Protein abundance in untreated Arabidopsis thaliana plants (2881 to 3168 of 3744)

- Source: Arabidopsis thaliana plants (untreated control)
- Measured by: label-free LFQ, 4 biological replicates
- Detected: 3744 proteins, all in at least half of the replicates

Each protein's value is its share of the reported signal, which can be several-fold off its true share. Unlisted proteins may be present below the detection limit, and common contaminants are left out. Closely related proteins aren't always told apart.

Symbol	Accession	Name	Amount (ppm)	Found in
At1g33170	Q9C884	Probable methyltransferase PMT18	13	4/4
FHY	Q84MD8	Bifunctional riboflavin kinase/FMN phosphatase	13	4/4
TAP46	Q8LDQ4	PP2A regulatory subunit TAP46	13	4/4
ECA4	Q9XES1	Calcium-transporting ATPase 4, endoplasmic reticulum-type	13	3/4
At4g01700	AT4G01700	Glycoside hydrolase family 19 catalytic domain-containing protein	13	4/4
At5g04420	AT5G04420	Acyl-CoA-binding domain-containing protein	13	3/4
At1g57770	AT1G57770	FAD/NAD(P)-binding oxidoreductase family protein	13	4/4
TSA1	F4ICX9	TSK-associating protein 1	13	4/4
IMPL1	Q94F00	Phosphatase IMPL1, chloroplastic	13	3/4
At2g20690	AT2G20690	Riboflavin synthase	13	4/4
ERD7	O48832	Protein EARLY-RESPONSIVE TO DEHYDRATION 7, chloroplastic	13	3/4
At2g35410	AT2G35410	Putative chloroplast RNA binding protein	13	3/4
UGT74E2	Q9SYK9	UDP-glycosyltransferase 74E2	13	4/4
At4g12790	AT4G12790	GPN-loop GTPase 3	13	3/4
AT2G24290	AT2G24290	NA(+)- AND K(+)-SENSITIVE 1	13	4/4
At2g18510	AT2G18510	EMBRYO DEFECTIVE 2444	13	4/4
At5g64250	AT5G64250	Uncharacterized protein	13	4/4
GAMMA-ADR	Q84K16	AP-1 complex subunit gamma-1	13	4/4
UKL3	Q8VYB2	Uridine kinase-like protein 3	13	4/4
RBP45A	Q9FPJ8	Polyadenylate-binding protein RBP45A	13	4/4
At5g57460	AT5G57460	TPLATE complex muniscin-like	13	4/4
ETFB	Q9LSW8	Electron transfer flavoprotein subunit beta, mitochondrial	12	3/4
AT1G09850.1	AT1G09850.1	xylem bark cysteine peptidase 3	12	2/4
EIN2	Q9S814	Ethylene-insensitive protein 2	12	4/4
CHMP1B	Q9SSM4	ESCRT-related protein CHMP1B	12	3/4
AT5G50640.1	AT5G50640.1		12	4/4
At3g60440	AT3G60440	Phosphoglycerate mutase family protein	12	4/4
At2g27730	Q9ZUX4	Uncharacterized protein At2g27730, mitochondrial	12	3/4
UROS	O48721	Uroporphyrinogen-III synthase, chloroplastic	12	4/4
SAG21	Q93WF6	Protein SENESCENCE-ASSOCIATED GENE 21, mitochondrial	12	3/4
AT5G42150.1	AT5G42150.1		12	4/4
PVA13	Q84WW5	Vesicle-associated protein 1-3	12	3/4
At4g16180	AT4G16180	Uncharacterized protein	12	4/4
At3g52390	AT3G52390	At3g52390	12	4/4
At3g50270	AT3G50270	HXXXD-type acyl-transferase family protein	12	4/4
PIFI	Q9LVZ5	Protein POST-ILLUMINATION CHLOROPHYLL FLUORESCENCE INCREASE, chloroplastic	12	2/4
SEC23D	Q9ZQH3	Protein transport protein SEC23 D	12	2/4
WAV2	Q8RXP6	Alpha/beta hydrolase domain-containing protein WAV2	12	4/4
UCH3	Q8GWE1	Ubiquitin carboxyl-terminal hydrolase 3	12	4/4
CBSCBSPB1	Q9FMV3	CBS domain-containing protein CBSCBSPB1	12	4/4
BON2	Q5S1W2	Protein BONZAI 2	12	4/4
MTV1	Q9C5H4	Protein MODIFIED TRANSPORT TO THE VACUOLE 1	12	4/4
IMPA3	O04294	Importin subunit alpha-3	12	3/4
MPK8	Q9LM33	Mitogen-activated protein kinase 8	12	4/4
CHLD	Q9SJE1	Magnesium-chelatase subunit ChlD, chloroplastic	12	3/4
At4g11175	O82499	Translation initiation factor IF-1, chloroplastic	12	2/4
NCBP	Q9FK59	Eukaryotic translation initiation factor NCBP	12	2/4
PCBER1	Q9T030	Phenylcoumaran benzylic ether reductase 1	12	3/4
RPS16B	Q9M8X9	Small ribosomal subunit protein uS9y	12	3/4
LIP2	Q9SXP7	Octanoyltransferase LIP2, mitochondrial	12	4/4
PDIL5-4	Q9T042	Protein disulfide-isomerase 5-4	12	3/4
MES10	Q8S9K8	Methylesterase 10	12	2/4
AGD14	Q8RXE7	Probable ADP-ribosylation factor GTPase-activating protein AGD14	12	3/4
SEOB	Q9SS87	Protein SIEVE ELEMENT OCCLUSION B	12	4/4
At3g15590	Q9LRP6	Pentatricopeptide repeat-containing protein At3g15590, mitochondrial	12	4/4
AT5G52210.2	AT5G52210.2	GTP-binding protein 1	12	3/4
UCH2	O04482	Ubiquitin carboxyl-terminal hydrolase 2	12	3/4
LIR1	Q96500	Light-regulated protein 1, chloroplastic	12	4/4
HDT1	Q9FVE6	Histone deacetylase HDT1	12	3/4
RGTB1	Q84J75	Geranylgeranyl transferase type-2 subunit beta 1	12	2/4
UKL4	O65583	Uridine kinase-like protein 4	12	4/4
SPP3B	Q93XN8	Probable sucrose-phosphatase 3b	12	4/4
CM1	P42738	Chorismate mutase 1, chloroplastic	12	3/4
RH50	Q8GUG7	DEAD-box ATP-dependent RNA helicase 50	12	3/4
RH21	P93008	DEAD-box ATP-dependent RNA helicase 21	12	4/4
CSP3	Q94C69	Cold shock domain-containing protein 3	12	4/4
At1g50570	AT1G50570	At1g50570	12	4/4
VPS35C	A8R7K9	Vacuolar protein sorting-associated protein 35C	12	4/4
At1g23130	AT1G23130	At1g23130/T26J12_10	12	4/4
VHA-E3	P0CAN7	V-type proton ATPase subunit E3	12	3/4
MORF6	O82169	Multiple organellar RNA editing factor 6, mitochondrial	12	3/4
AHP2	Q9ZNV8	Histidine-containing phosphotransfer protein 2	12	4/4
AGO4	Q9ZVD5	Protein argonaute 4	12	3/4
RBOHD	Q9FIJ0	Respiratory burst oxidase homolog protein D	12	3/4
ERF1-3	P35614	Eukaryotic peptide chain release factor subunit 1-3	12	4/4
At3g01790	AT3G01790	At1g01640	12	3/4
At1g20760	AT1G20760	Arabidopsis thaliana EH domain containing protein 1	12	4/4
RPT2	Q682S0	Root phototropism protein 2	11	3/4
At4g17260	AT4G17260	L-lactate dehydrogenase	11	3/4
RNR1	Q9SJ20	Ribonucleoside-diphosphate reductase large subunit	11	3/4
At4g39860	AT4G39860	DUF4057 domain-containing protein	11	3/4
At5g52190	AT5G52190	At5g52190	11	3/4
SAT3	Q39218	Serine acetyltransferase 3, mitochondrial	11	4/4
RABA2A	O04486	Ras-related protein RABA2a	11	4/4
IGMT1	Q9LPU5	Indole glucosinolate O-methyltransferase 1	11	2/4
DJ1D	Q9M8R4	Protein DJ-1 homolog D	11	2/4
At1g07040	Q9LMJ7	2-oxoadipate dioxygenase/decarboxylase, chloroplastic	11	3/4
At5g19485	AT5G19485	Translation initiation factor eIF2B subunit gamma	11	4/4
Mge1	Q9FLP3	GrpE protein homolog 1, mitochondrial	11	4/4
At1g06960/U2B''	Q8H1S6	U2 small nuclear ribonucleoprotein B'' 2	11	3/4
SQD2	Q8S4F6	Sulfoquinovosyl transferase SQD2	11	3/4
At1g16790	AT1G16790	At1g16790	11	4/4
At3g26560	Q38953	Probable pre-mRNA-splicing factor ATP-dependent RNA helicase DEAH5	11	4/4
HPD	P93836	4-hydroxyphenylpyruvate dioxygenase	11	3/4
At5g15750	AT5G15750	U3 small nucleolar ribonucleoprotein protein IMP3	11	2/4
At2g42710	AT2G42710	Uncharacterized protein At2g42710	11	3/4
SKIP	O80653	SNW/SKI-interacting protein	11	4/4
At5g59250	Q0WWW9	D-xylose-proton symporter-like 3, chloroplastic	11	2/4
At2g35810	AT2G35810	Ureidoglycolate hydrolase	11	3/4
P2	Q39173	NADP-dependent alkenal double bond reductase P2	11	4/4
At4g12310	AT4G12310	cytochrome P450, family 706, subfamily A, polypeptide 5	11	3/4
At4g33720	AT4G33720	Pathogenesis-related protein 1	11	3/4
NUP205	F4KBW6	Nuclear pore complex protein NUP205	11	4/4
XXT2	O22775	Xyloglucan 6-xylosyltransferase 2	11	4/4
DCI1	Q9FHR8	Delta(3,5)-Delta(2,4)-dienoyl-CoA isomerase, peroxisomal	11	4/4
NIFU4	Q9LIG6	NifU-like protein 4, mitochondrial	11	3/4
SFR2	Q93Y07	Galactolipid galactosyltransferase SFR2, chloroplastic	11	4/4
PSD	Q7PC79	Exportin-T	11	4/4
PH1	Q9ST43	Pleckstrin homology domain-containing protein 1	11	4/4
At4g38890	Q9T0J6	tRNA-dihydrouridine(47) synthase [NAD(P)(+)]-like	11	4/4
At3g59840	AT3G59840	Allyl alcohol dehydrogenase-like protein	11	3/4
DLD	Q94AX4	D-lactate dehydrogenase [cytochrome], mitochondrial	11	4/4
FD3	Q9ZQG8	Ferredoxin-3, chloroplastic	11	2/4
CID4	Q94AM9	Polyadenylate-binding protein-interacting protein 4	11	3/4
ChiC	O81862	Class V chitinase	11	3/4
At3g03060	AT3G03060	ATPase family AAA Domain-containing protein 3A1, SHOT1 Binding ATPase 1	11	4/4
CESA1	O48946	Cellulose synthase A catalytic subunit 1 [UDP-forming]	11	4/4
LSM4	F4K4E3	Sm-like protein LSM4	11	3/4
CYP19-2	Q9SKQ0	Peptidyl-prolyl cis-trans isomerase CYP19-2	11	2/4
AT5G06260.2	AT5G06260.2	oxidation resistance 3	11	4/4
HISN7	Q6NPM8	Bifunctional phosphatase IMPL2, chloroplastic	11	2/4
MTX1	O64471	Mitochondrial outer membrane import complex protein METAXIN	11	3/4
At1g08160	Q8VZ13	Uncharacterized protein At1g08160	11	3/4
SCPL25	Q8L9Y0	Serine carboxypeptidase-like 25	11	3/4
At3g18790	AT3G18790	(thale cress) hypothetical protein	11	4/4
At5g65250	AT5G65250	Transmembrane protein	11	4/4
COG6	Q6NMI3	Conserved oligomeric Golgi complex subunit 6	11	3/4
AAO1	Q7G193	Indole-3-acetaldehyde oxidase	11	3/4
At2g35820	AT2G35820	Uncharacterized protein At2g35820	11	4/4
At1g48090	AT1G48090	Calcium-dependent lipid-binding family protein	11	4/4
At3g18940	AT3G18940	Uncharacterized protein At3g18940	11	3/4
IQD32	Q9FXI5	Protein IQ-DOMAIN 32	11	4/4
LCB1	Q94IB8	Long chain base biosynthesis protein 1	11	3/4
At5g23575	AT5G23575	Uncharacterized protein At5g23575	11	4/4
PRMT14	A3KPF2	Probable histone-arginine methyltransferase 1.4	11	4/4
PATROL1	Q8RX56	Protein unc-13 homolog	11	4/4
ABCI20	Q9LZ98	ABC transporter I family member 20	11	4/4
BHP	Q93Z30	Serine/threonine-protein kinase 12	11	4/4
AT4G30720.1	AT4G30720.1	PIGMENT DEFECTIVE 327	11	3/4
URH1	Q9SJM7	Uridine nucleosidase 1	11	4/4
AT1G64950	AT1G64950	cytochrome P450, family 89, subfamily A, polypeptide 5	11	4/4
At5g53070	AT5G53070	Large ribosomal subunit protein bL9c	11	3/4
CAR7	Q9SSL1	Protein C2-DOMAIN ABA-RELATED 7	11	4/4
OEP21A	Q6ID99	Outer envelope pore protein 21A, chloroplastic	11	4/4
At1g77330	Q0WPW4	1-aminocyclopropane-1-carboxylate oxidase 5	11	4/4
GAUT9	Q9FWA4	Probable galacturonosyltransferase 9	11	4/4
At4g16800	F4JML5	Probable enoyl-CoA hydratase 2, mitochondrial	11	4/4
CYP71B23	Q9LTM0	Cytochrome P450 71B23	11	3/4
PECT1	Q9ZVI9	Ethanolamine-phosphate cytidylyltransferase	10	3/4
ATTI4	Q8RYE7	Defensin-like protein 196	10	3/4
FTSHI2	A8MPR5	Probable inactive ATP-dependent zinc metalloprotease FTSHI 2, chloroplastic	10	3/4
TIR	Q9SSN3	Toll/interleukin-1 receptor-like protein	10	3/4
At3g07670	AT3G07670	Rubisco methyltransferase family protein	10	4/4
rpl23-A	P61845	Large ribosomal subunit protein uL23cz/uL23cy	10	3/4
RER1A	O48670	Protein RER1A	10	3/4
MCCB	Q9LDD8	Methylcrotonoyl-CoA carboxylase beta chain, mitochondrial	10	3/4
SBT2.6	Q9SZV5	Subtilisin-like protease SBT2.6	10	4/4
AT5G05480.1	AT5G05480.1		10	3/4
CER26	Q9SVM9	Protein ECERIFERUM 26	10	4/4
CAND7	F4JY11	Protein CANDIDATE G-PROTEIN COUPLED RECEPTOR 7	10	3/4
NUDT23	P93740	Nudix hydrolase 23, chloroplastic	10	4/4
PNM1	Q9FME4	Small ribosomal subunit protein mL104 (rPPR9)	10	4/4
PTC52	Q8W496	Protochlorophyllide-dependent translocon component 52, chloroplastic	10	3/4
At2g03820	AT2G03820	Nonsense-Mediated mRNA Decay 3	10	4/4
BIG2	Q9LZX8	Brefeldin A-inhibited guanine nucleotide-exchange protein 2	10	4/4
HMT-2	Q9M1W4	Homocysteine S-methyltransferase 2	10	3/4
HY2	Q9SR43	Phytochromobilin:ferredoxin oxidoreductase, chloroplastic	10	4/4
PAE12	Q9SFF6	Pectin acetylesterase 12	10	3/4
CYP89A9	Q9SRQ1	Cytochrome P450 89A9	10	3/4
At5g06360	AT5G06360	Ribosome biogenesis protein NSA2 homolog	10	4/4
At1g14960	AT1G14960	(thale cress) hypothetical protein	10	2/4
PUX1	Q9LK22	Plant UBX domain-containing protein 1	10	3/4
At5g24165	AT5G24165	(thale cress) hypothetical protein	10	3/4
AT4G01290	AT4G01290	Conserved Binding of eIF4E 1	10	3/4
At5g11330	AT5G11330	FAD-binding domain-containing protein	10	3/4
LTPG1	Q9C7F7	Non-specific lipid transfer protein GPI-anchored 1	10	3/4
At4g30310	AT4G30310	FGGY carbohydrate kinase domain-containing protein	10	3/4
AT4G17470	AT4G17470	Ca2+-activated RelA-spot homolog	10	2/4
ERD6	O04036	Sugar transporter ERD6	10	3/4
SCP2	Q9FMN0	Sterol carrier protein 2	10	3/4
SEC15B	F4JHH5	Exocyst complex component SEC15B	10	3/4
HDA19	O22446	Histone deacetylase 19	10	3/4
EIF4B3	Q9SZP8	Eukaryotic translation initiation factor 4B3	9.9	4/4
At5g42770	AT5G42770	(thale cress) hypothetical protein	9.9	4/4
At2g32850	AT2G32850	non-specific serine/threonine protein kinase	9.9	4/4
ndhN	Q9LVM2	NAD(P)H-quinone oxidoreductase subunit N, chloroplastic	9.9	4/4
RPL37C/RPL37B/RPL37A	Q8LEM8	Large ribosomal subunit protein eL37x	9.9	3/4
P4H7	Q8L970	Probable prolyl 4-hydroxylase 7	9.9	4/4
VCR	Q9LTT9	Varicose-related protein	9.9	4/4
At5g14120	AT5G14120	(thale cress) hypothetical protein	9.9	4/4
FOX1	Q9FZC4	Berberine bridge enzyme-like 3	9.9	4/4
GLCNAC1PUT1	Q940S3	UDP-N-acetylglucosamine diphosphorylase 1	9.8	2/4
FTSHI1	O22993	Probable inactive ATP-dependent zinc metalloprotease FTSHI 1, chloroplastic	9.8	4/4
At5g44730	AT5G44730	(thale cress) hypothetical protein	9.8	4/4
At5g11900	AT5G11900	Translation machinery-associated protein 22	9.8	4/4
AT4G16060.1	AT4G16060.1		9.8	4/4
GC6	B0F9L4	Golgin candidate 6	9.8	3/4
PGL5	Q8LEV7	Probable 6-phosphogluconolactonase 5	9.8	4/4
RPS31	O80439	Small ribosomal subunit protein bTHXc	9.8	3/4
PME61	Q9FK05	Probable pectinesterase/pectinesterase inhibitor 61	9.8	3/4
DPMS1	Q9LM93	Dolichol-phosphate mannosyltransferase subunit 1	9.8	3/4
AT3G13180.1	AT3G13180.1	tRNA methyltransferase 4e	9.8	3/4
RFC4	Q93ZX1	Replication factor C subunit 4	9.8	4/4
At1g63810	AT1G63810	Nucleolar protein	9.8	4/4
PPD2	Q8VY52	PsbP domain-containing protein 2, chloroplastic	9.8	3/4
SSL4	Q9SD07	Protein STRICTOSIDINE SYNTHASE-LIKE 4	9.8	3/4
AT5G08450.3	AT5G08450.3	Histone Deacetylation Complex 1, RXT3-like	9.7	4/4
RANBP1C	P92985	Ran-binding protein 1 homolog c	9.7	3/4
GB210	F4KHD8	Nuclear pore complex protein GP210	9.7	4/4
APUM24	Q9LRZ3	Pumilio homolog 24	9.7	4/4
AT4G31080	AT4G31080	LUNAPARK2.1, LUNAPARK2, LUNAPARK2.2, LUNAPARK A	9.7	4/4
MOCS2	O22827	Molybdopterin synthase catalytic subunit	9.7	3/4
PHT2-1	Q38954	Inorganic phosphate transporter 2-1, chloroplastic	9.7	4/4
APY2	Q9SPM5	Apyrase 2	9.6	4/4
TGD1	Q8L4R0	Protein TRIGALACTOSYLDIACYLGLYCEROL 1, chloroplastic	9.6	2/4
At5g53540	AT5G53540	AAA+ ATPase domain-containing protein	9.6	3/4
P4H4	Q8LAN3	Probable prolyl 4-hydroxylase 4	9.6	4/4
At1g16210	AT1G16210	Coiled-coil domain-containing protein	9.6	3/4
At1g05270	AT1G05270	(thale cress) hypothetical protein	9.6	3/4
FAX2	Q94A32	Protein FATTY ACID EXPORT 2, chloroplastic	9.6	2/4
PPC4-2	O81716	Probable protein phosphatase 2C 21	9.6	4/4
At4g12340	AT4G12340	AT4g12340/T4C9_180	9.6	3/4
MEE40	Q9LFF1	Pentatricopeptide repeat-containing protein At3g53700, chloroplastic	9.6	4/4
GPP1	F4JTE7	(DL)-glycerol-3-phosphatase 1, mitochondrial	9.5	3/4
At4g39880	AT4G39880	Large ribosomal subunit protein uL23m	9.5	4/4
AT3G07750.2	AT3G07750.2	ribosomal RNA processing 42	9.5	3/4
At3g07640	AT3G07640	(thale cress) hypothetical protein	9.5	3/4
At4g14930	AT4G14930	(thale cress) hypothetical protein	9.5	3/4
MBP1	Q9SAV0	Myrosinase-binding protein 1	9.5	4/4
PVA22	B9DHD7	Vesicle-associated protein 2-2	9.5	3/4
At1g78150	AT1G78150	(thale cress) hypothetical protein	9.5	3/4
NTR1	Q39243	Thioredoxin reductase 1, mitochondrial	9.5	4/4
At2g33590	AT2G33590	CCR(Cinnamoyl coA:NADP oxidoreductase)-like 1	9.5	3/4
SNX2A	Q8L5Z7	Sorting nexin 2A	9.5	3/4
At4g29590	AT4G29590	S-adenosyl-L-methionine-dependent methyltransferases superfamily protein	9.5	4/4
At3g16850	AT3G16850	Polygalacturonase Clade F 5	9.5	2/4
CYP71A12	O49340	Cytochrome P450 71A12	9.4	3/4
EHD1	Q94CF0	EH domain-containing protein 1	9.4	4/4
At3g17930	AT3G17930	Defective Accumulation of Cytochrome b6/f complex	9.4	3/4
BGLU25	O82772	Probable inactive beta-glucosidase 25	9.4	2/4
PSD3	A4GNA8	Phosphatidylserine decarboxylase proenzyme 3	9.4	3/4
HIPP39	O03982	Heavy metal-associated isoprenylated plant protein 39	9.4	2/4
VRN1	Q8L3W1	B3 domain-containing transcription factor VRN1	9.3	4/4
At4g03200	AT4G03200	Uncharacterized protein At4g03200	9.3	3/4
EMB1187	O81024	Probable ethanolamine kinase	9.3	3/4
CID11	Q9LPI5	Polyadenylate-binding protein-interacting protein 11	9.3	3/4
AOX1A	Q39219	Ubiquinol oxidase 1a, mitochondrial	9.3	4/4
RBL19	Q8LF05	Rhomboid-like protein 19	9.3	4/4
PAP10	Q9SIV9	Purple acid phosphatase 10	9.2	3/4
TPR2	Q9LRZ0	Topless-related protein 2	9.2	3/4
At2g42770	AT2G42770	Expressed protein	9.1	2/4
At4g12130	Q8L733	Putative transferase At4g12130, mitochondrial	9.1	4/4
MSRB1	Q9C8M2	Peptide methionine sulfoxide reductase B1, chloroplastic	9.1	2/4
At1g10490	Q9XIK4	RNA cytidine acetyltransferase 1	9.1	4/4
MTERF8	Q9FK23	Transcription termination factor MTERF8, chloroplastic	9.1	3/4
ECA2	O23087	Calcium-transporting ATPase 2, endoplasmic reticulum-type	9.1	3/4
PGM	Q8GY96	Phosphoglycerate mutase-like protein	9.1	3/4
VAMP727	Q9M376	Vesicle-associated membrane protein 727	9.1	4/4
LGALDH	O81884	L-galactose dehydrogenase	9	2/4
PSY1	P37271	Phytoene synthase 1, chloroplastic	9	3/4
At5g57950	AT5G57950	PDZ domain-containing protein	9	4/4
At3g28460	AT3G28460	Methyltransferase	9	4/4
At2g37020	AT2G37020	Translin family protein	9	3/4
CYP18-1	Q9LPC7	Peptidyl-prolyl cis-trans isomerase CYP18-1	9	4/4
CASP	Q9LS42	Protein CASP	9	3/4
AT1G51850.1	AT1G51850.1	stress induced factor 2	9	3/4
At2g40430	O22892	Ribosome biogenesis protein NOP53	9	3/4
At5g57120	AT5G57120	Srp40 C-terminal domain-containing protein	9	3/4
At1g08370	Q9SJF3	mRNA-decapping enzyme-like protein	9	3/4
NLP2	Q94JV5	Deaminated glutathione amidase, chloroplastic/cytosolic	9	4/4
PRP3	Q9LZJ7	Proline-rich protein 3	8.9	2/4
At4g30140	Q9SZW7	GDSL esterase/lipase At4g30140	8.9	2/4
CSLA2	Q9FNI7	Glucomannan 4-beta-mannosyltransferase 2	8.9	3/4
At1g79720	AT1G79720	(thale cress) hypothetical protein	8.9	3/4
ATO	Q9FG01	Splicing factor SF3a60 homolog	8.9	3/4
At5g58090	Q93Z08	Glucan endo-1,3-beta-glucosidase 6	8.9	3/4
MOR1	Q94FN2	Protein MOR1	8.9	4/4
At1g68300	AT1G68300	(thale cress) hypothetical protein	8.9	4/4
AIR9	F4IIU4	187-kDa microtubule-associated protein AIR9	8.9	3/4
CSN8	P43255	COP9 signalosome complex subunit 8	8.9	4/4
At5g58410	Q9FGI1	E3 ubiquitin-protein ligase listerin	8.8	4/4
GASA1	P46689	Gibberellin-regulated protein 1	8.8	3/4
At5g09450	Q94B59	Pentatricopeptide repeat-containing protein At5g09450, mitochondrial	8.8	4/4
GER1	O49213	GDP-L-fucose synthase 1	8.8	3/4
PER27	Q43735	Peroxidase 27	8.8	3/4
FATA2	Q9SV64	Oleoyl-acyl carrier protein thioesterase 2, chloroplastic	8.8	3/4
At3g12760	AT3G12760	Defective in cullin neddylation protein	8.8	2/4
At2g41600	AT2G41600	Mitochondrial glycoprotein family protein	8.8	3/4